crp-74, Large ribosomal subunit protein uL1 in Neurospora crassa

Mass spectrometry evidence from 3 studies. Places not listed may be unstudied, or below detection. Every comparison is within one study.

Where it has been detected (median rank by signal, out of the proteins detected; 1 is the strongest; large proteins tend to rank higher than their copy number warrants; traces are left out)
cultured cells  no. 130 of 3200 (2 studies, 84 to 170)
mycelium  no. 160 of 3600 (1 study)
conidia  no. 180 of 3600 (1 study)